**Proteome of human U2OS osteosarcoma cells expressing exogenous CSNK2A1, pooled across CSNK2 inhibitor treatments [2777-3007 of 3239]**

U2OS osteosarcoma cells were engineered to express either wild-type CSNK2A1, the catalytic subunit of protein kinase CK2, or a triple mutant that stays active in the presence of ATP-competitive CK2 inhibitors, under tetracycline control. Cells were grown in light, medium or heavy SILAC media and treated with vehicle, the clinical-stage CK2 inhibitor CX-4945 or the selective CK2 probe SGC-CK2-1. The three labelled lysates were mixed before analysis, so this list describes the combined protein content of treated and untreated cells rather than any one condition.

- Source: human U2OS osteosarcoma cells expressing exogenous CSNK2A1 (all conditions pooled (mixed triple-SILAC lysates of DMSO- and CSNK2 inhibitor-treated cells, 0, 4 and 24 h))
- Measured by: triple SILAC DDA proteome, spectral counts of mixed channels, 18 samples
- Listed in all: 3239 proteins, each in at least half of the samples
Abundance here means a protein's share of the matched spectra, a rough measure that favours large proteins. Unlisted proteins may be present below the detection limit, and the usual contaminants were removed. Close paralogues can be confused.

- NDUFAB1	22 ppm, seen in 13 of 18
- STEAP3	22 ppm, seen in 13 of 18
- ZCCHC8	22 ppm, seen in 13 of 18
- HMMR	22 ppm, seen in 12 of 18
- SH3KBP1	22 ppm, seen in 13 of 18
- TRMT61A	22 ppm, seen in 16 of 18
- ZC3H4	22 ppm, seen in 16 of 18
- STX12	22 ppm, seen in 17 of 18
- ARHGEF40	22 ppm, seen in 12 of 18
- GPN1	22 ppm, seen in 14 of 18
- KIFAP3	22 ppm, seen in 14 of 18
- PTPRF/PTPRS	22 ppm, seen in 13 of 18
- ABRAXAS2	22 ppm, seen in 13 of 18
- ARAF	21 ppm, seen in 13 of 18
- PFKFB2	21 ppm, seen in 16 of 18
- DUS3L	21 ppm, seen in 13 of 18
- NIF3L1	21 ppm, seen in 14 of 18
- MPG	21 ppm, seen in 15 of 18
- HSDL1	21 ppm, seen in 15 of 18
- LDLRAP1	21 ppm, seen in 13 of 18
- CDCA5	21 ppm, seen in 11 of 18
- EIF1B/EIF1	21 ppm, seen in 17 of 18
- TRIM33	21 ppm, seen in 12 of 18
- TRADD	21 ppm, seen in 13 of 18
- ANKLE2	21 ppm, seen in 11 of 18
- INTS3	21 ppm, seen in 17 of 18
- DCAF1	21 ppm, seen in 12 of 18
- EIF1AD	21 ppm, seen in 14 of 18
- THBS1	21 ppm, seen in 13 of 18
- ZMYM3	21 ppm, seen in 13 of 18
- TRAF2	21 ppm, seen in 13 of 18
- QTRT1	21 ppm, seen in 13 of 18
- POLR1B	21 ppm, seen in 12 of 18
- PRC1	21 ppm, seen in 14 of 18
- MIDEAS	21 ppm, seen in 13 of 18
- PAF1	21 ppm, seen in 13 of 18
- VBP1	21 ppm, seen in 13 of 18
- GIT1	21 ppm, seen in 13 of 18
- MYO1D	21 ppm, seen in 13 of 18
- GCC2	21 ppm, seen in 14 of 18
- TP53I11	21 ppm, seen in 14 of 18
- MYL1/MYL3	21 ppm, seen in 14 of 18
- MAP4K4/MINK1/TNIK	21 ppm, seen in 15 of 18
- CBS	20 ppm, seen in 14 of 18
- TRIM47	20 ppm, seen in 12 of 18
- NDC1	20 ppm, seen in 13 of 18
- RANBP6	20 ppm, seen in 17 of 18
- MYH14	20 ppm, seen in 12 of 18
- CCDC9B	20 ppm, seen in 13 of 18
- YAP1	20 ppm, seen in 11 of 18
- ERGIC1	20 ppm, seen in 17 of 18
- PRR11	20 ppm, seen in 17 of 18
- BNIP2/ATCAY	20 ppm, seen in 15 of 18
- ELMO2	20 ppm, seen in 15 of 18
- PDGFRB	20 ppm, seen in 12 of 18
- ATOX1	20 ppm, seen in 13 of 18
- PCM1	20 ppm, seen in 13 of 18
- TAF7	20 ppm, seen in 14 of 18
- LSG1	20 ppm, seen in 14 of 18
- ORC4	20 ppm, seen in 14 of 18
- TMEM205	20 ppm, seen in 12 of 18
- RUNX1	20 ppm, seen in 12 of 18
- UQCC1	20 ppm, seen in 12 of 18
- HEMK2	20 ppm, seen in 14 of 18
- DBR1	20 ppm, seen in 14 of 18
- RNF114	20 ppm, seen in 12 of 18
- RAB8A	20 ppm, seen in 12 of 18
- STX4	20 ppm, seen in 12 of 18
- DCBLD2	20 ppm, seen in 13 of 18
- STK38L	20 ppm, seen in 14 of 18
- DST	20 ppm, seen in 12 of 18
- PISD	20 ppm, seen in 13 of 18
- SPATS2	20 ppm, seen in 11 of 18
- ZWINT	20 ppm, seen in 13 of 18
- ATP5MJ	20 ppm, seen in 13 of 18
- NUP58	20 ppm, seen in 13 of 18
- MED23	20 ppm, seen in 12 of 18
- NT5DC2	20 ppm, seen in 14 of 18
- RPS6KA3	19 ppm, seen in 12 of 18
- SLC39A11	19 ppm, seen in 14 of 18
- PLCD1	19 ppm, seen in 12 of 18
- KNTC1	19 ppm, seen in 12 of 18
- SDF2L1	19 ppm, seen in 11 of 18
- PRPF3	19 ppm, seen in 14 of 18
- IFI35	19 ppm, seen in 14 of 18
- SDC1	19 ppm, seen in 12 of 18
- SAFB2	19 ppm, seen in 14 of 18
- REEP5	19 ppm, seen in 17 of 18
- CASP8	19 ppm, seen in 15 of 18
- PFDN2	19 ppm, seen in 17 of 18
- CIP2A	19 ppm, seen in 12 of 18
- ADISSP	19 ppm
- CADM1	19 ppm, seen in 14 of 18
- CDC123	19 ppm, seen in 14 of 18
- WIPI2	19 ppm, seen in 13 of 18
- POLR3F	18 ppm, seen in 15 of 18
- MSRA	18 ppm, seen in 16 of 18
- PELO	18 ppm, seen in 16 of 18
- COMMD1	18 ppm, seen in 15 of 18
- CWF19L1	18 ppm, seen in 12 of 18
- PARP9	18 ppm, seen in 13 of 18
- RABGGTA	18 ppm, seen in 12 of 18
- VPS36	18 ppm, seen in 15 of 18
- GLYR1	18 ppm, seen in 16 of 18
- TFB1M	18 ppm, seen in 13 of 18
- SPCS1	18 ppm, seen in 12 of 18
- P4HA1	18 ppm, seen in 15 of 18
- BARGIN	18 ppm, seen in 13 of 18
- CHMP7	18 ppm, seen in 12 of 18
- NUCB1	18 ppm, seen in 13 of 18
- KIF15	18 ppm, seen in 10 of 18
- PUDP	18 ppm, seen in 13 of 18
- FXR2	18 ppm, seen in 11 of 18
- PML	18 ppm, seen in 14 of 18
- MTFR1L	18 ppm, seen in 12 of 18
- SCAF11	18 ppm, seen in 12 of 18
- FECH	18 ppm, seen in 12 of 18
- DGUOK	18 ppm, seen in 12 of 18
- MESD	18 ppm, seen in 13 of 18
- CASK	18 ppm, seen in 13 of 18
- SNX17	18 ppm, seen in 13 of 18
- TBPL1	18 ppm, seen in 14 of 18
- PMS2P1/PMS2/PMS2P3/…	18 ppm, seen in 11 of 18
- SMG1	18 ppm, seen in 15 of 18
- RBM34	18 ppm, seen in 12 of 18
- PEX11B	18 ppm, seen in 12 of 18
- DLG1/DLG2/DLG3	18 ppm, seen in 12 of 18
- OAS3	18 ppm, seen in 12 of 18
- SNX27	18 ppm, seen in 11 of 18
- CSDC2	18 ppm, seen in 11 of 18
- ARL2	17 ppm, seen in 14 of 18
- EMC7	17 ppm, seen in 12 of 18
- SERPINE1	17 ppm, seen in 11 of 18
- FANCD2	17 ppm, seen in 12 of 18
- FRMD8/FRMD8P1	17 ppm, seen in 12 of 18
- HEXB	17 ppm, seen in 11 of 18
- TTC27	17 ppm, seen in 12 of 18
- TTI1	17 ppm, seen in 12 of 18
- TBC1D4	17 ppm, seen in 11 of 18
- CNIH1	17 ppm, seen in 11 of 18
- NFS1	17 ppm, seen in 14 of 18
- RAB11FIP1/RAB11FIP2	17 ppm, seen in 13 of 18
- HIGD2A	17 ppm, seen in 13 of 18
- UBE2H	17 ppm, seen in 12 of 18
- INTS9	17 ppm, seen in 14 of 18
- METTL13	17 ppm, seen in 13 of 18
- ENDOD1	17 ppm, seen in 11 of 18
- GLA	17 ppm, seen in 11 of 18
- LGALS8	17 ppm, seen in 11 of 18
- CDC20	17 ppm, seen in 12 of 18
- GFM2	17 ppm, seen in 12 of 18
- TCF4/TCF12	17 ppm, seen in 14 of 18
- TAP2	17 ppm, seen in 12 of 18
- NUMBL	17 ppm, seen in 12 of 18
- FAM162A	17 ppm, seen in 12 of 18
- SF3B6	17 ppm, seen in 12 of 18
- FHL3	17 ppm, seen in 13 of 18
- USP3	17 ppm, seen in 13 of 18
- XRCC1	17 ppm, seen in 12 of 18
- HMGN5	17 ppm, seen in 11 of 18
- ELP4	17 ppm, seen in 12 of 18
- FBXO7	17 ppm, seen in 13 of 18
- LCK/HCK/SRC	17 ppm, seen in 12 of 18
- HMGCL	17 ppm, seen in 12 of 18
- TRIM56	17 ppm, seen in 13 of 18
- DRAP1	17 ppm, seen in 14 of 18
- SNX18	17 ppm, seen in 12 of 18
- ALG5	17 ppm, seen in 12 of 18
- PHF3	17 ppm, seen in 12 of 18
- ARPC5	17 ppm, seen in 12 of 18
- PALM	17 ppm, seen in 11 of 18
- CHD2	17 ppm, seen in 12 of 18
- WFS1	17 ppm, seen in 13 of 18
- DHODH	16 ppm, seen in 10 of 18
- SNX12	16 ppm, seen in 10 of 18
- VPS25	16 ppm, seen in 11 of 18
- RAB3B	16 ppm, seen in 12 of 18
- MED21	16 ppm, seen in 12 of 18
- EYA3	16 ppm, seen in 11 of 18
- NTM	16 ppm, seen in 13 of 18
- VPS16	16 ppm, seen in 13 of 18
- GPAT3	16 ppm, seen in 12 of 18
- SERPINB8	16 ppm, seen in 11 of 18
- CASP7	15 ppm, seen in 13 of 18
- CEP170	15 ppm, seen in 13 of 18
- NOP53	15 ppm, seen in 11 of 18
- KYAT3	15 ppm, seen in 13 of 18
- RASA4B/RASA4	15 ppm, seen in 12 of 18
- EP400	15 ppm, seen in 12 of 18
- ATG4B	15 ppm, seen in 12 of 18
- CTDSPL2	15 ppm, seen in 13 of 18
- DHX40	15 ppm, seen in 12 of 18
- PALS1	15 ppm, seen in 11 of 18
- SVIL	15 ppm, seen in 10 of 18
- DHX57	15 ppm, seen in 11 of 18
- MTMR2	15 ppm, seen in 13 of 18
- ACADSB	15 ppm, seen in 13 of 18
- NCOR2	15 ppm, seen in 13 of 18
- EPPK1	15 ppm, seen in 12 of 18
- ARMC1	15 ppm, seen in 11 of 18
- C9orf78	15 ppm, seen in 11 of 18
- TRAPPC6B	15 ppm, seen in 12 of 18
- STX3	15 ppm, seen in 13 of 18
- DHX37	15 ppm, seen in 12 of 18
- CMTR1	15 ppm, seen in 13 of 18
- PIP4K2C	15 ppm, seen in 12 of 18
- TRA2A	15 ppm, seen in 11 of 18
- PRORP	15 ppm, seen in 10 of 18
- SH3PXD2B	15 ppm, seen in 11 of 18
- TCIRG1	15 ppm, seen in 13 of 18
- COQ6	15 ppm, seen in 11 of 18
- WBP2	15 ppm, seen in 10 of 18
- DCUN1D4/DCUN1D5	15 ppm, seen in 10 of 18
- PRPS2	15 ppm, seen in 13 of 18
- TRIM32	15 ppm, seen in 13 of 18
- IAH1	15 ppm, seen in 12 of 18
- GPD1L	15 ppm, seen in 13 of 18
- TRAPPC3	15 ppm, seen in 13 of 18
- PEX3	15 ppm, seen in 11 of 18
- CCZ1B/CCZ1	15 ppm, seen in 9 of 18
- C8orf82	15 ppm, seen in 13 of 18
- SEC24A	15 ppm, seen in 11 of 18
- LENG8	15 ppm, seen in 13 of 18
- BPTF	15 ppm, seen in 12 of 18
- TFB2M	15 ppm, seen in 9 of 18
- NSD2	15 ppm, seen in 10 of 18
- OPTN	14 ppm, seen in 12 of 18
- SEL1L	14 ppm, seen in 11 of 18
- TAOK1	14 ppm, seen in 12 of 18
- ERGIC3	14 ppm, seen in 12 of 18
- PSAP	14 ppm, seen in 10 of 18